MEGF6, Multiple epidermal growth factor-like domains protein 6, Homo sapiens [O75095]

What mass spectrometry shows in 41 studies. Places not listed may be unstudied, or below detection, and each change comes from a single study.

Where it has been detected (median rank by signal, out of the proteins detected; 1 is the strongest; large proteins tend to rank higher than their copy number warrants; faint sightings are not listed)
  saliva; rank 430 of 1000 (1 study)
  thoracic aorta; rank 1800 of 6800 (1 study)
  valve interstitial cells; rank 2400 of 7600 (1 study)
  fibroblasts (Homo sapiens with Murine respirovirus); rank 3300 of 7300 (1 study)
  fibroblasts; rank 3500 of 7300 (1 study)
  midbrain organoids; rank 3600 of 6300 (1 study)
  pancreatic stroma; rank 3400 of 5300 (1 study)
  lentoid bodies; rank 4400 of 8700 (1 study)
  HUVEC; rank 4400 of 8500 (1 study)
  blood outgrowth endothelial cells; rank 4500 of 8300 (1 study)
  cardiac endothelial cells; rank 4900 of 8400 (1 study)
  hepatic stellate cells; rank 4300 of 6400 (1 study)
  cerebral organoids; rank 4300 of 6100 (1 study)
  pancreatic tumor; rank 5000 of 8200 (2 studies, 4300 to 5700)
  liver endothelial cells; rank 5200 of 8400 (1 study)
  lung; rank 5200 of 8300 (2 studies, 4000 to 6400)
  endothelial colony forming cells; rank 5700 of 8300 (1 study)
  kidney endothelial cells; rank 5900 of 8500 (1 study)
  brain endothelial cells; rank 5900 of 8500 (1 study)
  aortic endothelial cells; rank 6000 of 8600 (1 study)

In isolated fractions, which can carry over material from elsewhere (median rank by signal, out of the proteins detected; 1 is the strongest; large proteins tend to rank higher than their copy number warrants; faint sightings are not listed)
  RPE-1 cells, cell-derived extracellular matrix; rank 200 of 1200 (1 study)
  T24 cells, extracellular matrix; rank 230 of 880 (1 study)
  cerebral cortex, microvessels; rank 670 of 6100 (1 study)
  aorta, anion exchange late peak; rank 310 of 1200 (1 study)
  stem cells from human exfoliated deciduous teeth, culture medium; rank 520 of 2100 (1 study)
  aorta, heparin cation exchange peak; rank 500 of 1900 (1 study)
  ASC52telo cells, extracellular vesicles; rank 700 of 3700 (1 study)

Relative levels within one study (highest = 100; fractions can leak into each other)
  BT-549 cells 100, HCC1187 cells 60, HCC1937 cells 52, HCC1954 cells 47, down to MCF7 cells 37
  fractions of aorta: anion exchange late peak 100, anion exchange early peak 46, whole extract 8

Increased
  human ASC/TERT1 adipose-derived mesenchymal stem cells carrying an empty vector; osteogenic induction for 14 days vs growth medium (day 0), mock control cells: quantified only in mock day 14 (n=3)
  embryoid bodies differentiated from human hi12 iPSCs vs human hi12 induced pluripotent stem cells; embryoid bodies vs iPSCs: 2-fold (n=3)
  human EW-22 Ewing sarcoma cells with doxycycline-inducible EWSR1-FLI1 shRNA; doxycycline-induced EWSR1-FLI1 knockdown vs untreated: 2.2-fold (n=3)
  human HCC827 lung adenocarcinoma cells; gefitinib-resistant HCC827/GR vs parental HCC827: quantified only in GR resistant (n=3)
  human KOLF2.1J iPSCs differentiated into neurons in culture; day 3 of neuronal differentiation vs undifferentiated iPSCs: quantified only in day 3 (n=5)
  primary human kidney proximal tubular epithelial cells (hTECs) expanded in culture; TGF-β for 48 h (samples labelled tgfb_1ug) vs untreated: 1.4-fold (n=3)
  primary human kidney proximal tubular epithelial cells (hTECs) expanded in culture; TGF-β for 48 h (samples labelled tgfb_2ug) vs untreated: 1.4-fold (n=3)
  human LX2 hepatic stellate cells; TGFb vs serum-free medium alone: 2-fold (n=3)
  serum-free culture medium of human MDA-MB-231 breast cancer cells; palbociclib (7 days) vs DMSO: 1.8-fold (n=3)
  conditioned medium of immortalized Duchenne muscular dystrophy human myotubes; TGFb1 (20 ng/ml, 5 h) vs untreated, both with control siRNA: quantified only in siCTL + TGFb (n=3)
  human PANC-1 pancreatic cancer cells; RMC-7977 (168 h) vs DMSO: quantified only in RASi 168 h (n=3)
  human RPE1 cells arrested in G1 with palbociclib; palbociclib 6 days vs 2 days: 1.3-fold (n=3)
  human RPE1 cells arrested in G1 with palbociclib; palbociclib alone (enlarged) vs palbociclib plus Torin1 for 6 days: 1.6-fold (n=3)

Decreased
  adrenal gland tissue from children; adrenocortical tumour vs normal adrenal tissue: 4.2-fold (n=32)
  brain microvessels isolated from post-mortem human cortex; development group (neonates and infants) vs children and adults: 4.6-fold (n=10)
  adipocytes differentiated in culture from stromal vascular fraction cells of human subcutaneous adipose tissue; rosiglitazone vs solvent control: quantified only in solvent (n=7)
  human gingival fibroblasts cultured in vitro; HSV-1 infection 36 h vs 0 h: 1.9-fold (n=3)
  human gingival fibroblasts cultured in vitro; HSV-1 infection 48 h vs 0 h: 2.1-fold (n=3)
  human gingival fibroblasts cultured in vitro; HSV-1 infection 72 h vs 0 h: 2.2-fold (n=3)
  human HMC3 microglial cells; narciclasine (24 h) vs DMSO: 4.2-fold (n=3)
  human induced pluripotent stem cells 201B7 vs human dermal fibroblasts HDF1388 in culture; iPSC 201B7 vs parental dermal fibroblasts: quantified only in Fibroblasts (n=3)
  early-stage non-small cell lung cancer tumours; large cell carcinoma vs adenocarcinoma: 1.5-fold (n=22)
  human LX2 hepatic stellate cells; 25% cell-free amniotic fluid vs none, both with TGFb: 1.7-fold (n=3)
  human NCI-H1944 lung adenocarcinoma cells; IFN-γ (24 h) vs no IFN-γ, both with PTP4A1 siRNA: 1.5-fold (n=3)
  human induced pluripotent stem cell-derived retinal pigment epithelium monolayers; 12 h after enzymatic dissociation vs undissociated monolayer: 1.9-fold (n=3)
  human induced pluripotent stem cell-derived retinal pigment epithelium monolayers; 48 h after enzymatic dissociation vs undissociated monolayer: 1.5-fold (n=3)
  human RPE1 cells arrested in G1 with palbociclib; enlarged cells vs contact-inhibited cells, both in palbociclib for 6 days: 1.5-fold (n=3)
  whole saliva of adults aged 55-64 years; periodontitis vs periodontally healthy: 3.9-fold (n=15)

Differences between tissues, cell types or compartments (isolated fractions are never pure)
  guanidine-HCl extracts of thoracic aortic aneurysm tissue from patients; anion exchange late peak vs protein extract: 2.4-fold higher (n=4)
  guanidine-HCl extracts of thoracic aortic aneurysm tissue from patients; anion exchange early peak vs protein extract: 5.9-fold higher (n=3)
  guanidine-HCl extracts of thoracic aortic aneurysm tissue from patients; anion exchange late peak vs early peak: 1.8-fold higher (n=3)